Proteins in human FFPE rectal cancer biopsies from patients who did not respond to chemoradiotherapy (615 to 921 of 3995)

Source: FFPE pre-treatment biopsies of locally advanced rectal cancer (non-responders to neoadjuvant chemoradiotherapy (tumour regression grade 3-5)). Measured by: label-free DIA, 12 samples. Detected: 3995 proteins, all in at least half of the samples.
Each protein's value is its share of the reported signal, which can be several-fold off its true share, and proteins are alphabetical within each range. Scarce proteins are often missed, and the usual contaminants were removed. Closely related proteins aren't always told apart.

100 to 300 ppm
* A2M Alpha-2-macroglobulin
* ACADM Medium-chain specific acyl-CoA dehydrogenase, mitochondrial
* ACO2 Aconitate hydratase, mitochondrial
* ADH1C Alcohol dehydrogenase 1C
* ADSS2 Adenylosuccinate synthetase isozyme 2
* AGR3 Anterior gradient protein 3
* AIFM1 Apoptosis-inducing factor 1, mitochondrial
* AKR1A1 Aldo-keto reductase family 1 member A1
* AKR1B1 Aldo-keto reductase family 1 member B1
* AKR1D1 Aldo-keto reductase family 1 member D1
* ALDH18A1 Delta-1-pyrroline-5-carboxylate synthase
* ANP32B Acidic leucine-rich nuclear phosphoprotein 32 family member B
* ANXA11 Annexin A11
* ANXA7 Annexin A7
* AP2S1 AP-2 complex subunit sigma
* APOD Apolipoprotein D
* ARF6 ADP-ribosylation factor 6
* ARHGAP1 Rho GTPase-activating protein 1
* ARL1 ADP-ribosylation factor-like protein 1
* ARL8B ADP-ribosylation factor-like protein 8B
* ARPC5L Actin-related protein 2/3 complex subunit 5-like protein
* ATIC Bifunctional purine biosynthesis protein ATIC
* ATP1B3 Sodium/potassium-transporting ATPase subunit beta-3
* ATP5IF1 ATPase inhibitor, mitochondrial
* ATP5MF ATP synthase F(0) complex subunit f, mitochondrial
* ATP5MK ATP synthase F(0) complex subunit k, mitochondrial
* ATP5PD ATP synthase peripheral stalk subunit d, mitochondrial
* ATP6V1A V-type proton ATPase catalytic subunit A
* BANF1 Barrier-to-autointegration factor
* BOLA2 BolA-like protein 2
* C1QA Complement C1q subcomponent subunit A
* C4A/C4B Complement C4-A
* C5 Complement C5
* CALU Calumenin
* CANX Calnexin
* CAPN2 Calpain-2 catalytic subunit
* CAPZA2 F-actin-capping protein subunit alpha-2
* CCAR2 Cell cycle and apoptosis regulator protein 2
* CCT4 T-complex protein 1 subunit delta
* CCT6A T-complex protein 1 subunit zeta
* CD59 CD59 glycoprotein
* CHCHD3 MICOS complex subunit MIC19
* CIRBP Cold-inducible RNA-binding protein
* CLCA4 Calcium-activated chloride channel regulator 4
* CLDN3 Claudin-3
* CLTC Clathrin heavy chain 1
* CMA1 Chymase
* CMPK1 UMP-CMP kinase
* COA3 Cytochrome c oxidase assembly factor 3 homolog, mitochondrial
* COL14A1 Collagen alpha-1(XIV) chain
* COL18A1 Collagen alpha-1(XVIII) chain
* COL1A2 Collagen alpha-2(I) chain
* CORO1B Coronin-1B
* CORO1C Coronin-1C
* COX6B1 Cytochrome c oxidase subunit 6B1
* CRIP1 Cysteine-rich protein 1
* CRK Adapter molecule crk
* CRYZ Quinone oxidoreductase
* CSRP1 Cysteine and glycine-rich protein 1
* CST3 Cystatin-C
* CTNNB1 Catenin beta-1
* CTSC Dipeptidyl peptidase 1
* CTSS Cathepsin S
* CYB5A Cytochrome b5
* CYB5B Cytochrome b5 type B
* CYC1 Cytochrome c1, heme protein, mitochondrial
* DARS1 Aspartate--tRNA ligase, cytoplasmic
* DCPS m7GpppX diphosphatase
* DDX1 ATP-dependent RNA helicase DDX1
* DDX17 Probable ATP-dependent RNA helicase DDX17
* DDX39B Spliceosome RNA helicase DDX39B
* DDX5 Probable ATP-dependent RNA helicase DDX5
* DDX6 Probable ATP-dependent RNA helicase DDX6
* DHRS7 Dehydrogenase/reductase SDR family member 7
* DHX9 ATP-dependent RNA helicase A
* DIABLO Diablo IAP-binding mitochondrial protein
* DLD Dihydrolipoyl dehydrogenase, mitochondrial
* DNAH1 Dynein axonemal heavy chain 1
* DNM2 Dynamin-2
* DNPH1 5-hydroxymethyl-dUMP N-hydrolase
* DPM1 Dolichol-phosphate mannosyltransferase subunit 1
* DPM3 Dolichol-phosphate mannosyltransferase subunit 3
* DPP3 Dipeptidyl peptidase 3
* DPP7 Dipeptidyl peptidase 2
* DPYSL2 Dihydropyrimidinase-related protein 2
* DPYSL3 Dihydropyrimidinase-related protein 3
* DTYMK Thymidylate kinase
* DYNLRB1 Dynein light chain roadblock-type 1
* ECHDC1 Ethylmalonyl-CoA decarboxylase
* EFHD2 EF-hand domain-containing protein D2
* EIF2S2 Eukaryotic translation initiation factor 2 subunit 2
* EIF2S3 Eukaryotic translation initiation factor 2 subunit 3
* EIF3G Eukaryotic translation initiation factor 3 subunit G
* EIF3K Eukaryotic translation initiation factor 3 subunit K
* EIF4A2 Eukaryotic initiation factor 4A-II
* EMD Emerin
* EPHX1 Epoxide hydrolase 1
* ERO1A ERO1-like protein alpha
* ESD S-formylglutathione hydrolase
* ETF1 Eukaryotic peptide chain release factor subunit 1
* FAM162A Protein FAM162A
* FARSA Phenylalanine--tRNA ligase alpha subunit
* FH Fumarate hydratase, mitochondrial
* FKBP1A Peptidyl-prolyl cis-trans isomerase FKBP1A
* FLNB Filamin-B
* FTH1 Ferritin heavy chain
* FUS RNA-binding protein FUS
* G3BP1 Ras GTPase-activating protein-binding protein 1
* GAA Lysosomal alpha-glucosidase
* GALM Galactose mutarotase
* GATD3 Glutamine amidotransferase-like class 1 domain-containing protein 3, mitochondrial
* GCA Grancalcin
* GET3 ATPase GET3
* GFPT1 Glutamine--fructose-6-phosphate aminotransferase [isomerizing] 1
* GGH Gamma-glutamyl hydrolase
* GLOD4 Glyoxalase domain-containing protein 4
* GMPPB Mannose-1-phosphate guanylyltransferase catalytic subunit beta
* GNA13 Guanine nucleotide-binding protein subunit alpha-13
* GNB1 Guanine nucleotide-binding protein G(I)/G(S)/G(T) subunit beta-1
* GPX1 Glutathione peroxidase 1
* GPX2 Glutathione peroxidase 2
* GRHPR Glyoxylate reductase/hydroxypyruvate reductase
* H1-10 Histone H1.10
* HADHA Trifunctional enzyme subunit alpha, mitochondrial
* HBG1/HBG2 Hemoglobin subunit gamma-1
* HDGF Hepatoma-derived growth factor
* HDHD3 Haloacid dehalogenase-like hydrolase domain-containing protein 3
* HEXA Beta-hexosaminidase subunit alpha
* HIGD1A HIG1 domain family member 1A, mitochondrial
* HK1 Hexokinase-1
* HLA-B HLA class I histocompatibility antigen, B alpha chain
* HLA-C HLA class I histocompatibility antigen, C alpha chain
* HLA-DRA HLA class II histocompatibility antigen, DR alpha chain
* HLA-DRB1 HLA class II histocompatibility antigen, DRB1 beta chain
* HMGCL Hydroxymethylglutaryl-CoA lyase, mitochondrial
* HNRNPA0 Heterogeneous nuclear ribonucleoprotein A0
* HNRNPDL Heterogeneous nuclear ribonucleoprotein D-like
* HP1BP3 Heterochromatin protein 1-binding protein 3
* HRG Histidine-rich glycoprotein
* HSD17B12 Very-long-chain 3-oxoacyl-CoA reductase
* HSPG2 Basement membrane-specific heparan sulfate proteoglycan core protein
* HYOU1 Hypoxia up-regulated protein 1
* IGHM Immunoglobulin heavy constant mu
* IGHV3-72 Immunoglobulin heavy variable 3-72
* ILF3 Interleukin enhancer-binding factor 3
* IQGAP1 Ras GTPase-activating-like protein IQGAP1
* ITGB1 Integrin beta-1
* ITIH2 Inter-alpha-trypsin inhibitor heavy chain H2
* IVD Isovaleryl-CoA dehydrogenase, mitochondrial
* KCTD12 BTB/POZ domain-containing protein KCTD12
* KHSRP Far upstream element-binding protein 2
* KPNB1 Importin subunit beta-1
* LAMP2 Lysosome-associated membrane glycoprotein 2
* LAMTOR3 Ragulator complex protein LAMTOR3
* LAMTOR4 Ragulator complex protein LAMTOR4
* LDHD Probable D-lactate dehydrogenase, mitochondrial
* LGALS3BP Galectin-3-binding protein
* LGALS9 Galectin-9
* LMNB1 Lamin-B1
* LMNB2 Lamin-B2
* MACROH2A2 Core histone macro-H2A.2
* MAPK1 Mitogen-activated protein kinase 1
* MAPK3 Mitogen-activated protein kinase 3
* MAPRE1 Microtubule-associated protein RP/EB family member 1
* MARCKSL1 MARCKS-related protein
* MAT2A S-adenosylmethionine synthase isoform type-2
* MAT2B Methionine adenosyltransferase 2 subunit beta
* MESD LRP chaperone MESD
* MFAP4 Microfibril-associated glycoprotein 4
* MICOS10 MICOS complex subunit MIC10
* MLEC Malectin
* MOB1B MOB kinase activator 1B
* MRPL16 Large ribosomal subunit protein uL16m
* MRPL17 Large ribosomal subunit protein bL17m
* MRPL19 Large ribosomal subunit protein bL19m
* MRPL21 Large ribosomal subunit protein bL21m
* MRPL23 Large ribosomal subunit protein uL23m
* MRPL38 Large ribosomal subunit protein mL38
* MRPL43 Large ribosomal subunit protein mL43
* MRPS18A Large ribosomal subunit protein mL66
* MTHFD1 C-1-tetrahydrofolate synthase, cytoplasmic
* MYDGF Myeloid-derived growth factor
* MZB1 Marginal zone B- and B1-cell-specific protein
* NAP1L4 Nucleosome assembly protein 1-like 4
* NAPRT Nicotinate phosphoribosyltransferase
* NAXE NAD(P)H-hydrate epimerase
* NCLN BOS complex subunit NCLN
* NDUFB10 NADH dehydrogenase [ubiquinone] 1 beta subcomplex subunit 10
* NDUFS1 NADH-ubiquinone oxidoreductase 75 kDa subunit, mitochondrial
* NDUFS2 NADH dehydrogenase [ubiquinone] iron-sulfur protein 2, mitochondrial
* NDUFV1 NADH dehydrogenase [ubiquinone] flavoprotein 1, mitochondrial
* NDUFV2 NADH dehydrogenase [ubiquinone] flavoprotein 2, mitochondrial
* NPEPPS Puromycin-sensitive aminopeptidase
* NPM1 Nucleophosmin
* NQO1 NAD(P)H dehydrogenase [quinone] 1
* NRAS/KRAS GTPase NRas
* NSFL1C NSFL1 cofactor p47
* NUDT21 Cleavage and polyadenylation specificity factor subunit 5
* PABPC1 Polyadenylate-binding protein 1
* PABPN1/BCL2L2 Polyadenylate-binding protein 2
* PCK2 Phosphoenolpyruvate carboxykinase [GTP], mitochondrial
* PCNA Proliferating cell nuclear antigen
* PCYOX1 Prenylcysteine oxidase 1
* PDCD10 Programmed cell death protein 10
* PDCD6 Programmed cell death protein 6
* PDHA1 Pyruvate dehydrogenase E1 component subunit alpha, somatic form, mitochondrial
* PDHB Pyruvate dehydrogenase E1 component subunit beta, mitochondrial
* PDLIM1 PDZ and LIM domain protein 1
* PDXDC1 Pyridoxal-dependent decarboxylase domain-containing protein 1
* PEX11B Peroxisomal membrane protein 11B
* PGAM5 Serine/threonine-protein phosphatase PGAM5, mitochondrial
* PGD 6-phosphogluconate dehydrogenase, decarboxylating
* PLA2G2A Phospholipase A2, membrane associated
* PLP2 Proteolipid protein 2
* PPCS Phosphopantothenate--cysteine ligase
* PPP1CB Serine/threonine-protein phosphatase PP1-beta catalytic subunit
* PPP1R7 Protein phosphatase 1 regulatory subunit 7
* PRKAR2A cAMP-dependent protein kinase type II-alpha regulatory subunit
* PRKCSH Glucosidase 2 subunit beta
* PSMA2 Proteasome subunit alpha type-2
* PSMB10 Proteasome subunit beta type-10
* PSMD11 26S proteasome non-ATPase regulatory subunit 11
* PSMD8 26S proteasome non-ATPase regulatory subunit 8
* PSME3 Proteasome activator complex subunit 3
* RAB11B Ras-related protein Rab-11B
* RAB18 Ras-related protein Rab-18
* RAB27A Ras-related protein Rab-27A
* RAD23B UV excision repair protein RAD23 homolog B
* RALB Ras-related protein Ral-B
* RCC1 Regulator of chromosome condensation
* RCC2 Protein RCC2
* RECQL5 ATP-dependent DNA helicase Q5
* RHOG Rho-related GTP-binding protein RhoG
* RNH1 Ribonuclease inhibitor
* RNPEP Aminopeptidase B
* RPS15 Small ribosomal subunit protein uS19
* RRAS Ras-related protein R-Ras
* RTCB RNA-splicing ligase RtcB homolog
* RUVBL2 RuvB-like 2
* S100A10 Protein S100-A10
* SAP18 Histone deacetylase complex subunit SAP18
* SARNP SAP domain-containing ribonucleoprotein
* SARS1 Serine--tRNA ligase, cytoplasmic
* SBDS Ribosome maturation protein SBDS
* SCARB2 Lysosome membrane protein 2
* SCCPDH Saccharopine dehydrogenase-like oxidoreductase
* SDHA Succinate dehydrogenase [ubiquinone] flavoprotein subunit, mitochondrial
* SDHB Succinate dehydrogenase [ubiquinone] iron-sulfur subunit, mitochondrial
* SEC11C Signal peptidase complex catalytic subunit SEC11C
* SEC22B Vesicle-trafficking protein SEC22b
* SEPTIN9 Septin-9
* SERPINC1 Antithrombin-III
* SERPINH1 Serpin H1
* SIAE Sialate O-acetylesterase
* SIGMAR1 Sigma non-opioid intracellular receptor 1
* SIRPA/SIRPB1 Tyrosine-protein phosphatase non-receptor type substrate 1
* SLC25A1 Tricarboxylate transport protein, mitochondrial
* SLC25A6 ADP/ATP translocase 3
* SNRNP70 U1 small nuclear ribonucleoprotein 70 kDa
* SNRPD2 Small nuclear ribonucleoprotein Sm D2
* SNRPE Small nuclear ribonucleoprotein E
* SNX12 Sorting nexin-12
* SOD1 Superoxide dismutase [Cu-Zn]
* SOD3 Extracellular superoxide dismutase [Cu-Zn]
* SPTAN1 Spectrin alpha chain, non-erythrocytic 1
* SRPRB Signal recognition particle receptor subunit beta
* SRSF1 Serine/arginine-rich splicing factor 1
* SRSF9 Serine/arginine-rich splicing factor 9
* SSR1 Translocon-associated protein subunit alpha
* STARD10 START domain-containing protein 10
* SYNCRIP Heterogeneous nuclear ribonucleoprotein Q
* TARDBP TAR DNA-binding protein 43
* TARS1 Threonine--tRNA ligase 1, cytoplasmic
* TAX1BP3 Tax1-binding protein 3
* TBCA Tubulin-specific chaperone A
* TCP1 T-complex protein 1 subunit alpha
* TGM2 Protein-glutamine gamma-glutamyltransferase 2
* TIA1/TIAL1 Cytotoxic granule associated RNA binding protein TIA1
* TMED7 Transmembrane emp24 domain-containing protein 7
* TMEM256 Transmembrane protein 256
* TMEM43 Transmembrane protein 43
* TMPO Lamina-associated polypeptide 2, isoform alpha
* TOMM5 Mitochondrial import receptor subunit TOM5 homolog
* TP53I3 Quinone oxidoreductase PIG3
* TPD52L2 Tumor protein D54
* TPM1 Tropomyosin alpha-1 chain
* TPM4 Tropomyosin alpha-4 chain
* TRIQK Triple QxxK/R motif-containing protein
* TSN Translin
* TTR Transthyretin
* TUBB4A/TUBB4B Tubulin beta-4A chain
* TUBB6 Tubulin beta-6 chain
* TXNDC12 Thioredoxin domain-containing protein 12
* TXNL1 Thioredoxin-like protein 1
* TXNRD1 Thioredoxin reductase 1, cytoplasmic
* UBE2I SUMO-conjugating enzyme UBC9
* UFM1 Ubiquitin-fold modifier 1
* VAPA Vesicle-associated membrane protein-associated protein A
* VASP Vasodilator-stimulated phosphoprotein
* VCAN Versican core protein
* VDAC3 Non-selective voltage-gated ion channel VDAC3
* VPS26A Vacuolar protein sorting-associated protein 26A
* VPS35 Vacuolar protein sorting-associated protein 35
* WARS1 Tryptophan--tRNA ligase, cytoplasmic
* XRCC5 X-ray repair cross-complementing protein 5
* XRCC6 X-ray repair cross-complementing protein 6
* YWHAQ 14-3-3 protein theta